Human KM155C25 myoblasts after 48 h in differentiation medium compared with proliferating myoblasts (rows 1–213 of 1708)

KM155C25 is an immortalized human skeletal muscle satellite-cell line. Proliferating myoblasts were kept in serum-rich growth medium. They were compared with cells 48 h after confluent cultures were switched to serum-free, insulin-containing medium, which induces fusion into multinucleated myotubes.

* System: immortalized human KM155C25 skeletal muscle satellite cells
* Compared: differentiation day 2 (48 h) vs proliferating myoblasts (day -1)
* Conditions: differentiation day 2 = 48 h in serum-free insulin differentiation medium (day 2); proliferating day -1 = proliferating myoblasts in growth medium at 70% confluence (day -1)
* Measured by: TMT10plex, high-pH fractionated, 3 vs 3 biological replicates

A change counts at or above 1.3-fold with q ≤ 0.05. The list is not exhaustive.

Of 6465 proteins compared, 869 were higher and 839 lower in “differentiation day 2” than in “proliferating day -1”.

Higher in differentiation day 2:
Neuronal membrane glycoprotein M6-b (GPM6B) [Q13491]: 9.7×, q=2e-05; Troponin C, slow skeletal and cardiac muscles (TNNC1) [P63316]: 7.5×, q=2e-05; Trimeric intracellular cation channel type A (TMEM38A) [Q9H6F2]: 5.9×, q=2e-05; Protein myomixer (MYMX) [A0A1B0GTQ4]: 5.5×, q=2e-05; Transmembrane glycoprotein NMB (GPNMB) [Q14956]: 5.5×, q=2e-05; Phosphoglycerate mutase 2 (PGAM2) [P15259]: 5.2×, q=2e-05; Cyclin-dependent kinase inhibitor 1C (CDKN1C) [P49918]: 4.7×, q=1e-05; Serine/threonine-protein kinase DCLK1 (DCLK1) [O15075]: 4.5×, q=2e-05; Histone-lysine N-methyltransferase SMYD1 (SMYD1) [Q8NB12]: 4.2×, q=3e-05; Protein NDRG2 (NDRG2) [Q9UN36]: 4.2×, q=1e-05; cAMP-regulated phosphoprotein 21 (ARPP21) [Q9UBL0]: 3.9×, q=2e-05; Olfactomedin-like protein 2A (OLFML2A) [Q68BL7]: 3.8×, q=1e-05; Troponin I, slow skeletal muscle (TNNI1) [P19237]: 3.8×, q=3e-05; Periplakin (PPL) [O60437]: 3.7×, q=2e-05; SH2 domain-containing adapter protein D (SHD) [Q96IW2]: 3.7×, q=4e-05; Apolipoprotein E (APOE) [P02649]: 3.6×, q=2e-05; Troponin T, cardiac muscle (TNNT2) [P45379]: 3.6×, q=5e-05; Synaptopodin 2-like protein (SYNPO2L) [Q9H987]: 3.4×, q=2e-05; Myosin light chain 6B (MYL6B) [P14649]: 3.4×, q=6e-05; Titin (TTN) [Q8WZ42]: 3.3×, q=3e-05; Caveolae-associated protein 4 (CAVIN4) [Q5BKX8]: 3.3×, q=4e-05; Creatine kinase B-type (CKB) [P12277]: 3.3×, q=3e-05; Tumor protein D52 (TPD52) [P55327]: 3.2×, q=0.001; Leiomodin-3 (LMOD3) [Q0VAK6]: 3.2×, q=3e-05; NAD-dependent protein deacetylase sirtuin-2 (SIRT2) [Q8IXJ6]: 3.1×, q=2e-05; Nascent polypeptide-associated complex subunit alpha, muscle-specific form (NACA) [E9PAV3]: 3.1×, q=4e-05; Troponin C, skeletal muscle (TNNC2) [P02585]: 3×, q=0.0004; Tropomodulin-1 (TMOD1) [P28289]: 3×, q=4e-05; Equilibrative nucleoside transporter 1 (SLC29A1) [Q99808]: 2.9×, q=1e-05.
Solute carrier family 12 member 7 (SLC12A7) [Q9Y666]: 2.9×, q=8e-05; Beta-enolase (ENO3) [P13929]: 2.9×, q=8e-05; SH3 and cysteine-rich domain-containing protein 3 (STAC3) [Q96MF2]: 2.8×, q=2e-05; Ras association domain-containing protein 4 (RASSF4) [Q9H2L5]: 2.8×, q=2e-05; Ladinin-1 (LAD1) [O00515]: 2.8×, q=0.0001; Basal cell adhesion molecule (BCAM) [P50895]: 2.8×, q=8e-05; Myocyte-specific enhancer factor 2C (MEF2C) [Q06413]: 2.7×, q=2e-05; Legumain (LGMN) [Q99538]: 2.7×, q=2e-05; Growth arrest-specific protein 1 (GAS1) [P54826]: 2.7×, q=3e-05; Protein phosphatase 1H (PPM1H) [Q9ULR3]: 2.7×, q=2e-05; Creatine kinase M-type (CKM) [P06732]: 2.7×, q=0.0004; Centrosomal protein of 68 kDa (CEP68) [Q76N32]: 2.7×, q=3e-05; Kelch-like protein 41 (KLHL41) [O60662]: 2.7×, q=3e-05; Histone H1.0 (H1-0) [P07305]: 2.6×, q=1e-05; SRSF protein kinase 3 (SRPK3) [Q9UPE1]: 2.6×, q=0.0002; Fatty acid-binding protein, heart (FABP3) [P05413]: 2.6×, q=0.0002; Sodium/myo-inositol cotransporter (SLC5A3) [P53794]: 2.6×, q=1e-05; Voltage-dependent calcium channel gamma-1 subunit (CACNG1) [Q06432]: 2.6×, q=0.0002; Beta-1-syntrophin (SNTB1) [Q13884]: 2.6×, q=2e-05; Troponin T, fast skeletal muscle (TNNT3) [P45378]: 2.6×, q=0.0006; Myosin-8 (MYH8) [P13535]: 2.5×, q=0.0002; Prosaposin (PSAP) [P07602]: 2.5×, q=2e-05; Caspase-9 (CASP9) [P55211]: 2.5×, q=2e-05; Receptor expression-enhancing protein 6 (REEP6) [Q96HR9]: 2.5×, q=0.0006; Myosin-binding protein H (MYBPH) [Q13203]: 2.5×, q=3e-05; Pre-B-cell leukemia transcription factor-interacting protein 1 (PBXIP1) [Q96AQ6]: 2.5×, q=2e-05; Kelch-like protein 40 (KLHL40) [Q2TBA0]: 2.5×, q=0.0003; Astrotactin-2 (ASTN2) [O75129]: 2.5×, q=3e-05; Protein unc-45 homolog B (UNC45B) [Q8IWX7]: 2.5×, q=0.0001.
Ryanodine receptor 1 (RYR1) [P21817]: 2.4×, q=4e-05; Lysoplasmalogenase TMEM86A (TMEM86A) [Q8N2M4]: 2.4×, q=0.0002; Glypican-4 (GPC4) [O75487]: 2.4×, q=3e-05; Coagulation factor XIII A chain (F13A1) [P00488]: 2.4×, q=5e-05; Tubulin polymerization-promoting protein family member 3 (TPPP3) [Q9BW30]: 2.4×, q=2e-05; Collagen alpha-1(III) chain (COL3A1) [P02461]: 2.4×, q=2e-05; Zinc finger protein 556 (ZNF556) [Q9HAH1]: 2.3×, q=8e-05; E3 ubiquitin-protein ligase PDZRN3 (PDZRN3) [Q9UPQ7]: 2.3×, q=0.0006; Alpha-crystallin B chain (CRYAB) [P02511]: 2.3×, q=2e-05; Fibroblast growth factor receptor 4 (FGFR4) [P22455]: 2.3×, q=0.0002; Pleckstrin homology-like domain family A member 3 (PHLDA3) [Q9Y5J5]: 2.3×, q=2e-05; Laminin subunit alpha-4 (LAMA4) [Q16363]: 2.3×, q=0.002; Myosin light chain 4 (MYL4) [P12829]: 2.3×, q=0.0005; Transcription factor SOX-4 (SOX4) [Q06945]: 2.3×, q=4e-05; Myosin-2 (MYH2) [Q9UKX2]: 2.3×, q=0.0004; Nuclear factor 1 X-type (NFIX) [Q14938]: 2.3×, q=2e-05; C->U-editing enzyme APOBEC-2 (APOBEC2) [Q9Y235]: 2.3×, q=5e-05; Acid ceramidase (ASAH1) [Q13510]: 2.3×, q=2e-05; Sarcoplasmic/endoplasmic reticulum calcium ATPase 1 (ATP2A1) [O14983]: 2.2×, q=0.0002; Splicing regulator ARVCF (ARVCF) [O00192]: 2.2×, q=6e-05; Coronin-6 (CORO6) [Q6QEF8]: 2.2×, q=3e-05; Zinc fingers and homeoboxes protein 2 (ZHX2) [Q9Y6X8]: 2.2×, q=3e-05; Dystroglycan 1 (DAG1) [Q14118]: 2.2×, q=3e-05; Lysosomal protective protein (CTSA) [P10619]: 2.2×, q=2e-05; Aldehyde dehydrogenase X, mitochondrial (ALDH1B1) [P30837]: 2.2×, q=3e-05; Ras-related protein M-Ras (MRAS) [O14807]: 2.2×, q=2e-05; Xin actin-binding repeat-containing protein 1 (XIRP1) [Q702N8]: 2.2×, q=7e-05; Transmembrane and coiled-coil domain protein 3 (TMCC3) [Q9ULS5]: 2.2×, q=2e-05; Synaptopodin-2 (SYNPO2) [Q9UMS6]: 2.2×, q=3e-05.
Collagen alpha-1(VI) chain (COL6A1) [P12109]: 2.2×, q=2e-05; Cyclin-dependent kinase inhibitor 1B (CDKN1B) [P46527]: 2.2×, q=3e-05; E3 ubiquitin-protein ligase TRIM9 (TRIM9) [Q9C026]: 2.2×, q=0.0004; Synaptopodin (SYNPO) [Q8N3V7]: 2.2×, q=3e-05; Tripeptidyl-peptidase 1 (TPP1) [O14773]: 2.2×, q=2e-05; Adenylate cyclase type 9 (ADCY9) [O60503]: 2.1×, q=2e-05; Integrin beta-1-binding protein 2 (ITGB1BP2) [Q9UKP3]: 2.1×, q=3e-05; Guanylate-binding protein 2 (GBP2) [P32456]: 2.1×, q=5e-05; Serum response factor (SRF) [P11831]: 2.1×, q=4e-05; Neuralized-like protein 2 (NEURL2) [Q9BR09]: 2.1×, q=4e-05; Uridine diphosphate glucose pyrophosphatase NUDT14 (NUDT14) [O95848]: 2.1×, q=0.0002; cGMP-dependent 3',5'-cyclic phosphodiesterase (PDE2A) [O00408]: 2.1×, q=0.0002; NPC intracellular cholesterol transporter 2 (NPC2) [P61916]: 2.1×, q=3e-05; Tumor necrosis factor alpha-induced protein 2 (TNFAIP2) [Q03169]: 2.1×, q=2e-05; Beta-taxilin (TXLNB) [Q8N3L3]: 2.1×, q=8e-05; Sarcoplasmic reticulum histidine-rich calcium-binding protein (HRC) [P23327]: 2.1×, q=0.0002; Histone H2A type 1-D (H2AC7) [P20671]: 2.1×, q=0.03; Liprin-alpha-4 (PPFIA4) [O75335]: 2.1×, q=0.0005; Unconventional myosin-XVIIIb (MYO18B) [Q8IUG5]: 2.1×, q=3e-05.

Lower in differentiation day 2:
Ubiquitin-conjugating enzyme E2 C (UBE2C) [O00762]: 8.6×, q=4e-05; PCNA-associated factor (PCLAF) [Q15004]: 6.8×, q=2e-05; Semaphorin-7A (SEMA7A) [O75326]: 6.2×, q=0.0002; Ribonucleoside-diphosphate reductase subunit M2 (RRM2) [P31350]: 6×, q=2e-05; Plasminogen activator inhibitor 1 (SERPINE1) [P05121]: 5.7×, q=3e-05; Cytoskeleton-associated protein 2-like (CKAP2L) [Q8IYA6]: 5.6×, q=0.007; Cell division cycle protein 20 homolog (CDC20) [Q12834]: 5.4×, q=3e-05; Baculoviral IAP repeat-containing protein 5 (BIRC5) [O15392]: 5.4×, q=7e-05; Lymphokine-activated killer T-cell-originated protein kinase (PBK) [Q96KB5]: 5.1×, q=4e-05; Targeting protein for Xklp2 (TPX2) [Q9ULW0]: 4.9×, q=3e-05; CCN family member 2 (CCN2) [P29279]: 4.8×, q=1e-05; Disks large-associated protein 5 (DLGAP5) [Q15398]: 4.8×, q=0.0002; Cyclin-dependent kinases regulatory subunit 1 (CKS1B) [P61024]: 4.8×, q=2e-05; DNA topoisomerase 2-alpha (TOP2A) [P11388]: 4.6×, q=4e-05; Dihydrofolate reductase (DHFR) [P00374]: 4.6×, q=2e-05; Proliferation marker protein Ki-67 (MKI67) [P46013]: 4.4×, q=2e-05.
SHC SH2 domain-binding protein 1 (SHCBP1) [Q8NEM2]: 4.3×, q=2e-05; Thymidine kinase, cytosolic (TK1) [P04183]: 4.2×, q=2e-05; Kinesin-like protein KIF2C (KIF2C) [Q99661]: 4.1×, q=0.001; Anillin (ANLN) [Q9NQW6]: 3.9×, q=4e-05; Metallothionein-1E (MT1E) [P04732]: 3.9×, q=0.0001; Centromere protein F (CENPF) [P49454]: 3.9×, q=0.0003; Thymidylate synthase (TYMS) [P04818]: 3.8×, q=3e-05; G1/S-specific cyclin-D1 (CCND1) [P24385]: 3.8×, q=2e-05; Urokinase-type plasminogen activator (PLAU) [P00749]: 3.8×, q=0.0002; Neuronal pentraxin-2 (NPTX2) [P47972]: 3.7×, q=2e-05; Sperm-associated antigen 5 (SPAG5) [Q96R06]: 3.6×, q=4e-05; Pentraxin-related protein PTX3 (PTX3) [P26022]: 3.5×, q=3e-05; Shugoshin 2 (SGO2) [Q562F6]: 3.5×, q=3e-05; CCN family member 1 (CCN1) [O00622]: 3.5×, q=2e-05; Dual specificity protein kinase TTK (TTK) [P33981]: 3.5×, q=0.002; Tissue-type plasminogen activator (PLAT) [P00750]: 3.4×, q=2e-05.
Protein Spindly (SPDL1) [Q96EA4]: 3.4×, q=3e-05; Chromosome-associated kinesin KIF4A (KIF4A) [O95239]: 3.3×, q=4e-05; Fanconi anemia group I protein (FANCI) [Q9NVI1]: 3.3×, q=9e-05; Kinesin-like protein KIF11 (KIF11) [P52732]: 3.3×, q=1e-05; Outer kinetochore KNL1 complex subunit ZWINT (ZWINT) [O95229]: 3.3×, q=3e-05; Transforming acidic coiled-coil-containing protein 3 (TACC3) [Q9Y6A5]: 3.2×, q=0.0001; Small kinetochore-associated protein (KNSTRN) [Q9Y448]: 3.2×, q=9e-05; Histone-lysine N-methyltransferase NSD2 (NSD2) [O96028]: 3.2×, q=7e-05; Kinetochore protein NDC80 homolog (NDC80) [O14777]: 3.2×, q=3e-05; Nucleolar and spindle-associated protein 1 (NUSAP1) [Q9BXS6]: 3.1×, q=3e-05; E3 ubiquitin-protein ligase UHRF1 (UHRF1) [Q96T88]: 3.1×, q=2e-05; Outer kinetochore KNL1 complex subunit KNL1 (KNL1) [Q8NG31]: 3.1×, q=2e-05; Kinesin-like protein KIF20A (KIF20A) [O95235]: 3.1×, q=2e-05; Serine/threonine-protein kinase PLK1 (PLK1) [P53350]: 3.1×, q=2e-05; Mannosyl-oligosaccharide 1,2-alpha-mannosidase IA (MAN1A1) [P33908]: 3×, q=3e-05; Inner centromere protein (INCENP) [Q9NQS7]: 3×, q=3e-05.
Importin subunit alpha-1 (KPNA2) [P52292]: 3×, q=2e-05; Mis18-binding protein 1 (MIS18BP1) [Q6P0N0]: 2.9×, q=0.002; Telomerase reverse transcriptase (TERT) [O14746]: 2.9×, q=2e-05; Centrosomal protein of 55 kDa (CEP55) [Q53EZ4]: 2.9×, q=2e-05; Ubiquitin-conjugating enzyme E2 T (UBE2T) [Q9NPD8]: 2.9×, q=0.0001; Insulin receptor substrate 2 (IRS2) [Q9Y4H2]: 2.9×, q=8e-05; Protein FAM24B (FAM24B) [Q8N5W8]: 2.9×, q=0.0001; Chromatin assembly factor 1 subunit B (CHAF1B) [Q13112]: 2.9×, q=3e-05; DNA replication complex GINS protein SLD5 (GINS4) [Q9BRT9]: 2.9×, q=3e-05; WD repeat and HMG-box DNA-binding protein 1 (WDHD1) [O75717]: 2.8×, q=2e-05; Cyclin-dependent kinase 1 (CDK1) [P06493]: 2.8×, q=4e-05; Aurora kinase B (AURKB) [Q96GD4]: 2.8×, q=0.0002; Ras-related protein Rab-3B (RAB3B) [P20337]: 2.8×, q=2e-05; Hepatocyte growth factor activator serine protease (HGFAC) [Q04756]: 2.8×, q=6e-05; HAUS augmin-like complex subunit 8 (HAUS8) [Q9BT25]: 2.7×, q=2e-05; Spindle and kinetochore-associated protein 3 (SKA3) [Q8IX90]: 2.7×, q=3e-05.
Collagen and calcium-binding EGF domain-containing protein 1 (CCBE1) [Q6UXH8]: 2.7×, q=2e-05; Cytoskeleton-associated protein 2 (CKAP2) [Q8WWK9]: 2.7×, q=2e-05; UDP-N-acetylhexosamine pyrophosphorylase (UAP1) [Q16222]: 2.7×, q=3e-05; DNA polymerase alpha subunit B (POLA2) [Q14181]: 2.7×, q=2e-05; Kinetochore protein Nuf2 (NUF2) [Q9BZD4]: 2.7×, q=4e-05; Cell division cycle-associated protein 3 (CDCA3) [Q99618]: 2.7×, q=0.0002; SKA complex subunit 1 (SKA1) [Q96BD8]: 2.6×, q=4e-05; Tumor necrosis factor receptor superfamily member 12A (TNFRSF12A) [Q9NP84]: 2.6×, q=4e-05; Discoidin, CUB and LCCL domain-containing protein 2 (DCBLD2) [Q96PD2]: 2.6×, q=6e-05; Protein regulator of cytokinesis 1 (PRC1) [O43663]: 2.6×, q=2e-05; Histone RNA hairpin-binding protein (SLBP) [Q14493]: 2.6×, q=4e-05; Metallothionein-2 (MT2A) [P02795]: 2.6×, q=8e-05; Fos-related antigen 1 (FOSL1) [P15407]: 2.6×, q=0.002; Citron Rho-interacting kinase (CIT) [O14578]: 2.6×, q=5e-05; Sodium-dependent phosphate transporter 1 (SLC20A1) [Q8WUM9]: 2.6×, q=3e-05; Selenoprotein S (SELENOS) [Q9BQE4]: 2.6×, q=2e-05.
DNA primase small subunit (PRIM1) [P49642]: 2.6×, q=2e-05; Protein diaphanous homolog 3 (DIAPH3) [Q9NSV4]: 2.5×, q=1e-05; Breast cancer type 1 susceptibility protein (BRCA1) [P38398]: 2.5×, q=0.0003; Centromere protein H (CENPH) [Q9H3R5]: 2.5×, q=2e-05; Rac GTPase-activating protein 1 (RACGAP1) [Q9H0H5]: 2.4×, q=9e-05; Mitotic checkpoint serine/threonine-protein kinase BUB1 beta (BUB1B) [O60566]: 2.4×, q=3e-05; Kinetochore protein Spc25 (SPC25) [Q9HBM1]: 2.4×, q=4e-05; Serine/threonine-protein kinase greatwall (MASTL) [Q96GX5]: 2.4×, q=0.0001; Protein CIP2A (CIP2A) [Q8TCG1]: 2.4×, q=2e-05; Chromatin assembly factor 1 subunit A (CHAF1A) [Q13111]: 2.4×, q=3e-05; Gremlin-1 (GREM1) [O60565]: 2.4×, q=5e-05; Male-enhanced antigen 1 (MEA1) [Q16626]: 2.4×, q=3e-05; Glutamine--fructose-6-phosphate aminotransferase [isomerizing] 2 (GFPT2) [O94808]: 2.4×, q=3e-05; Insulin-like growth factor-binding protein 7 (IGFBP7) [Q16270]: 2.4×, q=6e-05; Kinesin-like protein KIF15 (KIF15) [Q9NS87]: 2.3×, q=2e-05; Ras GTPase-activating-like protein IQGAP3 (IQGAP3) [Q86VI3]: 2.3×, q=4e-05.
Structural maintenance of chromosomes protein 2 (SMC2) [O95347]: 2.3×, q=3e-05; Structural maintenance of chromosomes protein 4 (SMC4) [Q9NTJ3]: 2.3×, q=2e-05; Condensin complex subunit 3 (NCAPG) [Q9BPX3]: 2.3×, q=2e-05; DNA ligase 1 (LIG1) [P18858]: 2.3×, q=4e-05; DNA (cytosine-5)-methyltransferase 1 (DNMT1) [P26358]: 2.3×, q=2e-05; Beta/gamma crystallin domain-containing protein 1 (CRYBG1) [Q9Y4K1]: 2.3×, q=2e-05; Fibulin-1 (FBLN1) [P23142]: 2.3×, q=0.0006; Transcription factor Jun (JUN) [P05412]: 2.3×, q=2e-05; Fanconi anemia group D2 protein (FANCD2) [Q9BXW9]: 2.3×, q=0.01; Serine/threonine-protein phosphatase 2A 65 kDa regulatory subunit A beta isoform (PPP2R1B) [P30154]: 2.3×, q=2e-05; DnaJ homolog subfamily B member 4 (DNAJB4) [Q9UDY4]: 2.3×, q=8e-05.

Among the rising proteins are muscle structural proteins, including troponins C, I and T, titin, leiomodin-3 and tropomodulin-1. The sarcomere-assembly methyltransferase SMYD1 and the muscle glycolytic isoform PGAM2 also rise. Proteins of mitosis and DNA synthesis (MKI67, TOP2A, BIRC5, TPX2, DHFR) drop several-fold as the cells stop dividing.